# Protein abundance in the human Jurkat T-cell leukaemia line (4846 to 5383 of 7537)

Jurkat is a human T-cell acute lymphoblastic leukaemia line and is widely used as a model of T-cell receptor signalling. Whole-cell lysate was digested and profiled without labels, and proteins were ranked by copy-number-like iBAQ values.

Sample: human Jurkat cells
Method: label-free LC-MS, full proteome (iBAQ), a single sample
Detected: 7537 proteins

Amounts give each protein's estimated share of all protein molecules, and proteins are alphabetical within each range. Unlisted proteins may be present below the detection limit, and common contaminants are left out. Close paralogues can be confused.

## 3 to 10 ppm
Tyrosine-protein kinase ABL2 (ABL2); Ankyrin repeat- and BTB/POZ domain-containing protein 3 (ABTB3); Acyl-CoA-binding domain-containing protein 5 (ACBD5); Double-stranded RNA-specific editase 1 (ADARB1); Actin filament-associated protein 1 (AFAP1); Afadin (AFDN); AF4/FMR2 family member 1 (AFF1); AF4/FMR2 family member 4 (AFF4); Cytosolic carboxypeptidase 1 (AGTPBP1); Allograft inflammatory factor 1-like (AIF1L); Adenylate kinase isoenzyme 1 (AK1).
A-kinase anchor protein 1, mitochondrial (AKAP1); A-kinase anchor protein 10, mitochondrial (AKAP10); A-kinase anchor protein 12 (AKAP12); A-kinase anchor protein 13 (AKAP13); A-kinase anchor protein 9 (AKAP9); Aldo-keto reductase family 1 member C1 (AKR1C1); GDP-Man:Man(3)GlcNAc(2)-PP-Dol alpha-1,2-mannosyltransferase (ALG11); Dol-P-Man:Man(5)GlcNAc(2)-PP-Dol alpha-1,3-mannosyltransferase (ALG3); Ankyrin repeat domain-containing protein 13D (ANKRD13D); Serine/threonine-protein phosphatase 6 regulatory ankyrin repeat subunit B (ANKRD44); Ankyrin repeat and SAM domain-containing protein 1A (ANKS1A).
AP-3 complex subunit beta-2 (AP3B2); AP-4 complex subunit beta-1 (AP4B1); AP-4 complex subunit epsilon-1 (AP4E1); AP-5 complex subunit zeta-1 (AP5Z1); Apoptotic protease-activating factor 1 (APAF1); Apolipoprotein L3 (APOL3); Brefeldin A-inhibited guanine nucleotide-exchange protein 2 (ARFGEF2); Rho GTPase-activating protein 27 (ARHGAP27); AT-rich interactive domain-containing protein 3B (ARID3B); AT-rich interactive domain-containing protein 4A (ARID4A); AT-rich interactive domain-containing protein 5B (ARID5B).
ADP-ribosylation factor-like protein 6-interacting protein 4 (ARL6IP4); LisH domain-containing protein ARMC9 (ARMC9); Arf-GAP with SH3 domain, ANK repeat and PH domain-containing protein 1 (ASAP1); Activating signal cointegrator 1 complex subunit 2 (ASCC2); Activating transcription factor 7-interacting protein 1 (ATF7IP); Plasma membrane calcium-transporting ATPase 1 (ATP2B1); Aurora kinase A (AURKA); Cell death regulator Aven (AVEN); Beta-1,4-glucuronyltransferase 1 (B4GAT1); BAR/IMD domain-containing adapter protein 2 (BAIAP2); Ubiquitin carboxyl-terminal hydrolase BAP1 (BAP1).
Bargin (BARGIN); Bromodomain adjacent to zinc finger domain protein 1A (BAZ1A); Tyrosine-protein kinase BAZ1B (BAZ1B); HMG box transcription factor BBX (BBX); B-cell receptor-associated protein 29 (BCAP29); Branched-chain alpha-ketoacid dehydrogenase kinase (BCKDK); Protein bicaudal D homolog 1 (BICD1); Bridging integrator 3 (BIN3); Baculoviral IAP repeat-containing protein 2 (BIRC2); Dual E2 ubiquitin-conjugating enzyme/E3 ubiquitin-protein ligase BIRC6 (BIRC6); Bridge-like lipid transfer protein family member 3A (BLTP3A).
BCL2 interacting protein 2 (BNIP2); Butyrophilin subfamily 3 member A2 (BTN3A2); Butyrophilin subfamily 3 member A3 (BTN3A3); Mitochondrial protein C2orf69 (C2orf69); C9JYP6; CDK5 and ABL1 enzyme substrate 2 (CABLES2); Voltage-dependent calcium channel subunit alpha-2/delta-1 (CACNA2D1); Calmodulin-regulated spectrin-associated protein 1 (CAMSAP1); Calmodulin-regulated spectrin-associated protein 3 (CAMSAP3); Calpain-7 (CAPN7); Chromobox protein homolog 2 (CBX2).
Coiled-coil and C2 domain-containing protein 1B (CC2D1B); Coiled-coil domain-containing protein 174 (CCDC174); Coiled-coil domain-containing protein 9 (CCDC9); Coiled-coil domain-containing protein 97 (CCDC97); CD320 antigen (CD320); T-cell surface glycoprotein CD4 (CD4); Ubiquitin-conjugating enzyme E2 R1 (CDC34); Hsp90 co-chaperone Cdc37-like 1 (CDC37L1); Pre-mRNA-processing factor 17 (CDC40); Serine/threonine-protein kinase MRCK beta (CDC42BPB); Cyclin-dependent kinase 16 (CDK16).
Cyclin-dependent kinase 18 (CDK18); Centromere protein U (CENPU); Centrosomal protein of 41 kDa (CEP41); Centrosomal protein of 78 kDa (CEP78); Choline/ethanolamine kinase (CHKB); Rab proteins geranylgeranyltransferase component A 2 (CHML); Cip1-interacting zinc finger protein (CIZ1); Cytoskeleton-associated protein 2 (CKAP2); CLK4-associating serine/arginine rich protein (CLASRP); Chloride channel CLIC-like protein 1 (CLCC1); CAP-Gly domain-containing linker protein 2 (CLIP2).
CCR4-NOT transcription complex subunit 8 (CNOT8); Collagen alpha-1(VI) chain (COL6A1); Heme A synthase COX15 (COX15); Cytochrome c oxidase assembly protein COX20, mitochondrial (COX20); Carboxypeptidase D (CPD); Cleavage stimulation factor subunit 2 tau variant (CSTF2T); Catenin beta-1 (CTNNB1); CTP synthase 2 (CTPS2); Procathepsin L (CTSL); Cytoplasmic tRNA 2-thiolation protein 2 (CTU2); CWF19-like protein 2 (CWF19L2).
C-X-C chemokine receptor type 4 (CXCR4); Plasma membrane ascorbate-dependent reductase CYBRD1 (CYBRD1); Ubiquitin carboxyl-terminal hydrolase CYLD (CYLD); Diacylglycerol lipase-beta (DAGLB); DDB1- and CUL4-associated factor 13 (DCAF13); DDB1- and CUL4-associated factor 5 (DCAF5); ATP-dependent DNA helicase DDX11 (DDX11/DDX11L8); ATP-dependent RNA helicase DDX19B (DDX19B); Probable ATP-dependent RNA helicase DDX52 (DDX52); Probable ATP-dependent RNA helicase DDX60 (DDX60); DENN domain-containing protein 4C (DENND4C).
DNA fragmentation factor subunit beta (DFFB); Diacylglycerol kinase epsilon (DGKE); Dehydrogenase/reductase SDR family member 13 (DHRS13); Dehydrogenase/reductase SDR family member 7B (DHRS7B); Polyprenol dehydrogenase (DHRSX); 2-oxoadipate dehydrogenase complex component E1 (DHTKD1); ATP-dependent RNA helicase DHX33 (DHX33); Disks large-associated protein 4 (DLGAP4); Distal membrane-arm assembly complex protein 2 (DMAC2); DnaJ homolog subfamily B member 4 (DNAJB4); DnaJ homolog subfamily C member 17 (DNAJC17).
Dynamin-1 (DNM1); Dynamin-binding protein (DNMBP); Docking protein 1 (DOK1); Protein DOP1B (DOP1B); Protein DPCD (DPCD); 2-(3-amino-3-carboxypropyl)histidine synthase subunit 1 (DPH1); Cytoplasmic dynein 2 intermediate chain 2 (DYNC2I2); ELL-associated factor 1 (EAF1); Receptor-binding cancer antigen expressed on SiSo cells (EBAG9); Protein ECT2 (ECT2); EGF-containing fibulin-like extracellular matrix protein 1 (EFEMP1).
EH domain-binding protein 1-like protein 1 (EHBP1L1); Eukaryotic translation initiation factor 4E transporter (EIF4ENIF1); RNA polymerase II elongation factor ELL (ELL); Histone acetyltransferase p300 (EP300); Enhancer of polycomb homolog 1 (EPC1); EPM2A-interacting protein 1 (EPM2AIP1); Epsin-2 (EPN2); Epiplakin (EPPK1); Epidermal growth factor receptor kinase substrate 8 (EPS8); Erbin (ERBIN); Glutamate-rich protein 1 (ERICH1).
Ethanolamine kinase 1 (ETNK1); Exosome complex component RRP42 (EXOSC7); Fatty-acid amide hydrolase 1 (FAAH); Acyl-CoA (8-3)-desaturase (FADS1); Oxaloacetate tautomerase FAHD1, mitochondrial (FAHD1); Protein FAM110C (FAM110C); Protein FAM117A (FAM117A); Protein FAM118B (FAM118B); Glycosaminoglycan xylosylkinase (FAM20B); Protein FAM8A1 (FAM8A1); Protein FAM98C (FAM98C).
FAST kinase domain-containing protein 5, mitochondrial (FASTKD5); F-box/LRR-repeat protein 12 (FBXL12); F-box/LRR-repeat protein 19 (FBXL19); F-box/LRR-repeat protein 8 (FBXL8); F-box only protein 38 (FBXO38); F-box only protein 4 (FBXO4); F-box only protein 6 (FBXO6); F-box/WD repeat-containing protein 9 (FBXW9); Adrenodoxin, mitochondrial (FDX1); FGFR1 oncogene partner 2 (FGFR1OP2); Four and a half LIM domains protein 3 (FHL3).
Peptidyl-prolyl cis-trans isomerase FKBP10 (FKBP10); Folliculin (FLCN); FERM domain-containing protein 8 (FRMD8); tRNA (cytidine(32)/guanosine(34)-2'-O)-methyltransferase (FTSJ1); Tissue alpha-L-fucosidase (FUCA1); Tyrosine-protein kinase Fyn (FYN); Polypeptide N-acetylgalactosaminyltransferase 1 (GALNT1); Galactose-1-phosphate uridylyltransferase (GALT); Growth arrest-specific protein 7 (GAS7); Trans-acting T-cell-specific transcription factor GATA-3 (GATA3); Guided entry of tail-anchored proteins factor 1 (GET1).
Alpha-galactosidase A (GLA); Glucosamine-6-phosphate deaminase 2 (GNPDA2); Glycerol-3-phosphate dehydrogenase, mitochondrial (GPD2); G protein-regulated inducer of neurite outgrowth 3 (GPRIN3); Protein Aster-A (GRAMD1A); GRAM domain-containing protein 4 (GRAMD4); Eukaryotic peptide chain release factor GTP-binding subunit ERF3B (GSPT2); Gametocyte-specific factor 1 (GTSF1); Granzyme A (GZMA); E3 ubiquitin-protein ligase HACE1 (HACE1); Histone deacetylase 7 (HDAC7).
HEAT repeat-containing protein 1 (HEATR1); Probable E3 ubiquitin-protein ligase HERC1 (HERC1); Hypoxia-inducible factor 1-alpha inhibitor (HIF1AN); Huntingtin-interacting protein 1 (HIP1); Holliday junction recognition protein (HJURP); Homer protein homolog 1 (HOMER1); Protein Hook homolog 1 (HOOK1); 15-hydroxyprostaglandin dehydrogenase [NAD(+)] (HPGD); Intraflagellar transport protein 20 homolog (IFT20); Insulin-like growth factor 2 mRNA-binding protein 2 (IGF2BP2); Interleukin-32 (IL32).
Protein ILRUN (ILRUN); Inhibitor of growth protein 3 (ING3); Chromatin-remodeling ATPase INO80 (INO80); INO80 complex subunit B (INO80B); INO80 complex subunit C (INO80C); Integrator complex subunit 15 (INTS15); Integrator complex subunit 2 (INTS2); Integrator complex subunit 8 (INTS8); Importin-13 (IPO13); Interleukin-1 receptor-associated kinase 1 (IRAK1); Inositol-3-phosphate synthase 1 (ISYNA1).
Integrin alpha-2 (ITGA2); Integrin alpha-V (ITGAV); Integrin beta-5 (ITGB5); Inositol 1,4,5-trisphosphate-gated calcium channel ITPR1 (ITPR1); Josephin-2 (JOSD2); Transcription factor JunB (JUNB); KAT8 regulatory NSL complex subunit 1 (KANSL1); Histone acetyltransferase KAT8 (KAT8); Kelch repeat and BTB domain-containing protein 4 (KBTBD4); BTB/POZ domain-containing protein KCTD12 (KCTD12); ER lumen protein-retaining receptor 1 (KDELR1).
Lysine-specific histone demethylase 2 (KDM1B); Lysine-specific demethylase 3A (KDM3A); Protein KHNYN (KHNYN); Uncharacterized protein KIAA0930 (KIAA0930); Putative monooxygenase p33MONOX (KIAA1191); Kinesin-like protein KIF14 (KIF14); Kinesin-like protein KIF1C (KIF1C); Kinesin-like protein KIF21A (KIF21A); Kelch-like protein 22 (KLHL22); Histone-lysine N-methyltransferase 2D (KMT2D); Ragulator complex protein LAMTOR3 (LAMTOR3).
Ragulator complex protein LAMTOR4 (LAMTOR4); tRNA wybutosine-synthesizing protein 4 (LCMT2); Galectin-8 (LGALS8); Protein lin-9 homolog (LIN9); LIX1-like protein (LIX1L); VIP36-like protein (LMAN2L); Lon protease homolog 2, peroxisomal (LONP2); Acyl-CoA:lysophosphatidylglycerol acyltransferase 1 (LPGAT1); Leucine-rich repeat and calponin homology domain-containing protein 1 (LRCH1); Leucine-rich repeat-containing protein 1 (LRRC1); Leucine-rich repeat-containing protein 63 (LRRC63).
Volume-regulated anion channel subunit LRRC8A (LRRC8A); T-lymphocyte surface antigen Ly-9 (LY9); Leucine zipper putative tumor suppressor 1 (LZTS1); MAD2L1-binding protein (MAD2L1BP); Transcription factor MafG (MAFG); Alpha-mannosidase 2 (MAN2A1); Beta-mannosidase (MANBA); Mitogen-activated protein kinase kinase kinase 20 (MAP3K20); Mitogen-activated protein kinase 12 (MAPK12); S-adenosylmethionine synthase isoform type-1 (MAT1A); Muscleblind-like protein 2 (MBNL2).
Methylmalonyl-CoA epimerase, mitochondrial (MCEE); Mitochondrial calcium uniporter regulator 1 (MCUR1); NADP-dependent malic enzyme (ME1); MTOR-associated protein MEAK7 (MEAK7); Mediator of RNA polymerase II transcription subunit 25 (MED25); Protein-L-histidine N-pros-methyltransferase (METTL9); Malignant fibrous histiocytoma-amplified sequence 1 (MFHAS1); MAX gene-associated protein (MGA); E3 ubiquitin-protein ligase MGRN1 (MGRN1); Melanoma inhibitory activity protein 2 (MIA2); MICAL-like protein 1 (MICALL1).
Mitochondrial dynamics protein MIEF1 (MIEF1); Misshapen-like kinase 1 (MINK1); MAP kinase-interacting serine/threonine-protein kinase 1 (MKNK1); Max-binding protein MNT (MNT); Molybdenum cofactor biosynthesis protein 1 (MOCS1); Vacuolar fusion protein MON1 homolog B (MON1B); MORC family CW-type zinc finger protein 3 (MORC3); Motile sperm domain-containing protein 2 (MOSPD2); Motile sperm domain-containing protein 3 (MOSPD3); M-phase phosphoprotein 6 (MPHOSPH6); rRNA methyltransferase 1, mitochondrial (MRM1).
Large ribosomal subunit protein uL10m (MRPL10); Large ribosomal subunit protein bL28m (MRPL28); Large ribosomal subunit protein bL34m (MRPL34); Large ribosomal subunit protein mL62 (MRPL58); NADH-ubiquinone oxidoreductase chain 4 (MT-ND4); Transcription termination factor 3, mitochondrial (MTERF3); Methionyl-tRNA formyltransferase, mitochondrial (MTFMT); Myotubularin-related protein 12 (MTMR12); Phosphatidylinositol-3,5-bisphosphate 3-phosphatase MTMR3 (MTMR3); Myotubularin-related protein 9 (MTMR9); Myb-related protein B (MYBL2).
Myosin-14 (MYH14); Unconventional myosin-Ic (MYO1C); Unconventional myosin-Va (MYO5A); Myoferlin (MYOF); N-alpha-acetyltransferase 16, NatA auxiliary subunit (NAA16); NAD kinase (NADK); Nuclear prelamin A recognition factor (NARF); Nuclear receptor coactivator 3 (NCOA3); Nuclear receptor coactivator 6 (NCOA6); NADH dehydrogenase [ubiquinone] 1 alpha subcomplex subunit 5 (NDUFA5); NADH dehydrogenase [ubiquinone] 1 beta subcomplex subunit 6 (NDUFB6).
NADH dehydrogenase [ubiquinone] 1 beta subcomplex subunit 8, mitochondrial (NDUFB8); NADH dehydrogenase [ubiquinone] flavoprotein 3, mitochondrial (NDUFV3); Nectin-2 (NECTIN2); Nuclear envelope integral membrane protein 1 (NEMP1); Neurofibromin (NF1); NF-kappa-B-activating protein (NKAP/NKAPL); Nicotinamide/nicotinic acid mononucleotide adenylyltransferase 1 (NMNAT1); Nucleolar protein 10 (NOL10); Nucleolar protein 6 (NOL6); Protein NPAT (NPAT); Histone-lysine N-methyltransferase NSD2 (NSD2).
Protein N-terminal asparagine amidohydrolase (NTAN1); Uridine diphosphate glucose pyrophosphatase NUDT14 (NUDT14); Nucleoporin NUP42 (NUP42); Nuclear pore complex protein Nup85 (NUP85); Protein odr-4 homolog (ODR4); Protein OSCP1 (OSCP1); OTU domain-containing protein 4 (OTUD4); Oxidation resistance protein 1 (OXR1); P2X purinoceptor 4 (P2RX4); Platelet-activating factor acetylhydrolase 2, cytoplasmic (PAFAH2); 4'-phosphopantetheine phosphatase (PANK4).
Poly(A) polymerase gamma (PAPOLG); Bifunctional 3'-phosphoadenosine 5'-phosphosulfate synthase 2 (PAPSS2); Poly(ADP-ribose) glycohydrolase (PARG); Protein mono-ADP-ribosyltransferase PARP14 (PARP14); Pericentrin (PCNT); Phosphatidylcholine transfer protein (PCTP); Programmed cell death protein 7 (PDCD7); Myomegalin (PDE4DIP); PDZ and LIM domain protein 4 (PDLIM4); Peroxisomal ATPase PEX1 (PEX1); Peroxisomal biogenesis factor 3 (PEX3).
6-phosphofructo-2-kinase/fructose-2,6-bisphosphatase 3 (PFKFB3); Protein-glucosylgalactosylhydroxylysine glucosidase (PGGHG); CDP-diacylglycerol--glycerol-3-phosphate 3-phosphatidyltransferase, mitochondrial (PGS1); PHD finger protein 19 (PHF19); Phosphorylase b kinase regulatory subunit alpha, liver isoform (PHKA2); Phosphatidylinositol 4-kinase type 2-beta (PI4K2B); Phosphatidylinositol 4-kinase beta (PI4KB); E3 SUMO-protein ligase PIAS2 (PIAS2); Phosphatidylinositol 3-kinase regulatory subunit beta (PIK3R2); Type 1 phosphatidylinositol 4,5-bisphosphate 4-phosphatase (PIP4P1); Inactive phospholipase C-like protein 2 (PLCL2).
Pleckstrin homology domain-containing family A member 7 (PLEKHA7); Pleckstrin homology domain-containing family B member 1 (PLEKHB1); Serine/threonine-protein kinase PLK1 (PLK1); Plexin-A1 (PLXNA1); Paraneoplastic antigen-like protein 8A (PNMA8A); Patatin-like phospholipase domain-containing protein 2 (PNPLA2); DNA polymerase kappa (POLK); DNA-directed DNA/RNA polymerase mu (POLM); DNA-directed RNA polymerase II subunit GRINL1A (POLR2M/MYZAP); DNA-directed RNA polymerase III subunit RPC4 (POLR3D); DNA-directed RNA polymerase III subunit RPC7 (POLR3G).
DNA-directed RNA polymerase III subunit RPC10 (POLR3K); DNA-directed RNA polymerase, mitochondrial (POLRMT); Nuclear envelope pore membrane protein POM 121C (POM121C/POM121); Protein O-linked-mannose beta-1,4-N-acetylglucosaminyltransferase 2 (POMGNT2); Ribonuclease P protein subunit p20 (POP7); Pancreatic progenitor cell differentiation and proliferation factor (PPDPF); Lysosomal thioesterase PPT2 (PPT2); cAMP-dependent protein kinase type II-beta regulatory subunit (PRKAR2B); Protein kinase C iota type (PRKCI); Major prion protein (PRNP); Proline and serine-rich protein 1 (PROSER1).
Pre-mRNA-processing factor 40 homolog B (PRPF40B); Prostate tumor-overexpressed gene 1 protein (PTOV1); tRNA pseudouridine(38/39) synthase (PUS3); Ras-related protein Rab-23 (RAB23); Ras-related protein Rab-44 (RAB44); Cell cycle checkpoint protein RAD1 (RAD1); E3 ubiquitin-protein ligase RAD18 (RAD18); Rap guanine nucleotide exchange factor 1 (RAPGEF1); Ras GTPase-activating protein 1 (RASA1); Ribonucleoprotein PTB-binding 2 (RAVER2); RB1-inducible coiled-coil protein 1 (RB1CC1).
Putative ribosome-binding factor A, mitochondrial (RBFA); RNA binding protein fox-1 homolog 2 (RBFOX2); Probable RNA-binding protein 23 (RBM23); RNA-binding protein 48 (RBM48); RNA-binding protein 6 (RBM6); Roquin-1 (RC3H1); RNA 3'-terminal phosphate cyclase-like protein (RCL1); REST corepressor 2 (RCOR2); Resistin (RETN); Reticulophagy regulator 1 (RETREG1); Rieske domain-containing protein (RFESD).
Chaperone Ric-8B (RIC8B); RAD50-interacting protein 1 (RINT1); Serine/threonine-protein kinase RIO3 (RIOK3); RecQ-mediated genome instability protein 1 (RMI1); 2-5A-dependent ribonuclease (RNASEL); E3 ubiquitin-protein ligase RNF168 (RNF168); RNA polymerase II-associated protein 1 (RPAP1); Putative RNA polymerase II subunit B1 CTD phosphatase RPAP2 (RPAP2); Ribonuclease P protein subunit p40 (RPP40); Ribonucleoside-diphosphate reductase subunit M2 B (RRM2B); RNA polymerase I-specific transcription initiation factor RRN3 (RRN3/RRN3P2).
Ribosome biogenesis regulatory protein homolog (RRS1); Run domain Beclin-1-interacting and cysteine-rich domain-containing protein (RUBCN); Protein S100-A16 (S100A16); Protein S100-P (S100P); Suppressor APC domain-containing protein 2 (SAPCD2); Protein SCAI (SCAI); Selenocysteine insertion sequence-binding protein 2 (SECISBP2); Protein adenylyltransferase SelO, mitochondrial (SELENOO); Histone-lysine N-methyltransferase SETMAR (SETMAR); Swi5-dependent recombination DNA repair protein 1 homolog (SFR1); Sideroflexin-2 (SFXN2).
Sideroflexin-4 (SFXN4); SAGA-associated factor 29 (SGF29); Sharpin (SHARPIN); SHC-transforming protein 1 (SHC1); E3 ubiquitin-protein ligase SIAH1 (SIAH1); SIN3-HDAC complex-associated factor (SINHCAF); Signal-induced proliferation-associated 1-like protein 1 (SIPA1L1); Spindle and kinetochore-associated protein 2 (SKA2); S-phase kinase-associated protein 2 (SKP2); Solute carrier family 12 member 9 (SLC12A9); Solute carrier family 15 member 4 (SLC15A4).
Monocarboxylate transporter 4 (SLC16A3); Sulfate transporter (SLC26A2); Long-chain fatty acid transport protein 2 (SLC27A2); Long-chain fatty acid transport protein 3 (SLC27A3); Zinc transporter ZIP10 (SLC39A10); Zinc transporter ZIP6 (SLC39A6); Sodium-dependent multivitamin transporter (SLC5A6); Pre-mRNA-splicing factor SLU7 (SLU7); Mothers against decapentaplegic homolog 3 (SMAD3); Structural maintenance of chromosomes protein 6 (SMC6); Guanine nucleotide exchange protein SMCR8 (SMCR8).
Serine/threonine-protein kinase SMG1 (SMG1); Nonsense-mediated mRNA decay factor SMG8 (SMG8); Smoothelin (SMTN); Sorting nexin-11 (SNX11); Kunitz-type protease inhibitor 2 (SPINT2); Signal peptide peptidase-like 2B (SPPL2B); Sequestosome-1 (SQSTM1); S1 RNA-binding domain-containing protein 1 (SRBD1); Single-stranded DNA-binding protein 4 (SSBP4); Signal-transducing adaptor protein 2 (STAP2); Serine/threonine-protein kinase 3 (STK3).
STAGA complex 65 subunit gamma (SUPT7L); Synaptic vesicle glycoprotein 2A (SV2A); Pre-mRNA-splicing factor SYF2 (SYF2); TGF-beta-activated kinase 1 and MAP3K7-binding protein 2 (TAB2); Transcription initiation factor TFIID subunit 3 (TAF3); TAF5-like RNA polymerase II p300/CBP-associated factor-associated factor 65 kDa subunit 5L (TAF5L); Transcription initiation factor TFIID subunit 9B (TAF9B); Serine/threonine-protein kinase TAO2 (TAOK2); TBC1 domain family member 22B (TBC1D22B); TBC1 domain family member 4 (TBC1D4); Tubulin-specific chaperone C (TBCC).
TRPM8 channel-associated factor 1 (TCAF1); Tudor domain-containing protein 7 (TDRD7); Poly(A) RNA polymerase GLD2 (TENT2); Testis-expressed protein 10 (TEX10); Transcription factor Dp-2 (TFDP2); TGF-beta receptor type-1 (TGFBR1); Trimethylguanosine synthase (TGS1); Thy-1 membrane glycoprotein (THY1); Mitochondrial import inner membrane translocase subunit Tim17-B (TIMM17B); Complex I assembly factor TIMMDC1, mitochondrial (TIMMDC1); Tight junction protein 2 (TJP2).
Serine/threonine-protein kinase tousled-like 1 (TLK1); Transmembrane channel-like protein 6 (TMC6); Transmembrane emp24 domain-containing protein 3 (TMED3); Transmembrane protein 102 (TMEM102); Transmembrane protein 161A (TMEM161A); Transmembrane protein 268 (TMEM268); Transmembrane protein 41A (TMEM41A); TOM1-like protein 2 (TOM1L2); Tonsoku-like protein (TONSL); DNA topoisomerase 3-beta-1 (TOP3B); Tripeptidyl-peptidase 1 (TPP1).
Tumor protein p63-regulated gene 1-like protein (TPRG1L); Protein-tyrosine sulfotransferase 2 (TPST2); TNF receptor-associated factor 6 (TRAF6); E3 ubiquitin-protein ligase TRIM11 (TRIM11); tRNA (guanine(10)-N(2))-methyltransferase TRMT11 (TRMT11); TSC22 domain family protein 2 (TSC22D2); Tsukushi (TSKU); Tetraspanin-15 (TSPAN15); Testis-specific Y-encoded-like protein 1 (TSPYL1); Tetratricopeptide repeat protein 27 (TTC27); Dual specificity protein kinase TTK (TTK).
Alpha-tocopherol transfer protein-like (TTPAL); Protein tweety homolog 3 (TTYH3); Thioredoxin reductase 3 (TXNRD3); Peroxisomal leader peptide-processing protease (TYSND1); tRNA wybutosine-synthesizing protein 3 homolog (TYW3); Uveal autoantigen with coiled-coil domains and ankyrin repeats (UACA); UDP-N-acetylhexosamine pyrophosphorylase-like protein 1 (UAP1L1); Ubiquitin-associated protein 1 (UBAP1); Ubiquitin-conjugating enzyme E2 Q1 (UBE2Q1); Ubinuclein-1 (UBN1); Uridine-cytidine kinase-like 1 (UCKL1).
BRCA1-A complex subunit RAP80 (UIMC1); Ubiquinol-cytochrome c reductase complex assembly factor 5 (UQCC5); Ubiquinol-cytochrome c reductase complex assembly factor 6 (UQCC6); Cytochrome b-c1 complex subunit 9 (UQCR10); Nucleolar pre-ribosomal-associated protein 1 (URB1); Unhealthy ribosome biogenesis protein 2 homolog (URB2); Up-regulator of cell proliferation (URGCP); Ubiquitin carboxyl-terminal hydrolase 22 (USP22); Ubiquitin carboxyl-terminal hydrolase 36 (USP36); Utrophin (UTRN); Guanine nucleotide exchange factor VAV2 (VAV2).
Vascular endothelial zinc finger 1 (VEZF1); Vezatin (VEZT); Intermembrane lipid transfer protein VPS13A (VPS13A); Vacuolar protein sorting-associated protein 8 homolog (VPS8); GATOR2 complex protein WDR59 (WDR59); tRNA (34-2'-O)-methyltransferase regulator WDR6 (WDR6); WD repeat-containing protein 74 (WDR74); WD repeat-containing protein 75 (WDR75); WD repeat-containing protein 76 (WDR76); Telomerase Cajal body protein 1 (WRAP53); Bifunctional 3'-5' exonuclease/ATP-dependent helicase WRN (WRN).
NEDD4-like E3 ubiquitin-protein ligase WWP2 (WWP2); Transcriptional coactivator YAP1 (YAP1); Protein YIPF3 (YIPF3); Zinc finger and BTB domain-containing protein 10 (ZBTB10); Transcriptional regulator Kaiso (ZBTB33); Zinc finger and BTB domain-containing protein 44 (ZBTB44); Protein archease (ZBTB8OS); Zinc finger CCCH domain-containing protein 7B (ZC3H7B); Zinc finger CCHC domain-containing protein 3 (ZCCHC3); Zinc finger E-box-binding homeobox 1 (ZEB1); AN1-type zinc finger protein 3 (ZFAND3).
Zinc finger protein with KRAB and SCAN domains 8 (ZKSCAN8); Zinc finger MYM-type protein 4 (ZMYM4); Zinc finger protein 195 (ZNF195); Zinc finger protein 22 (ZNF22); Zinc finger protein 281 (ZNF281); Zinc finger protein 316 (ZNF316); Zinc finger protein 362 (ZNF362); Zinc finger protein 512B (ZNF512B); Zinc finger protein 574 (ZNF574); Zinc finger protein 830 (ZNF830).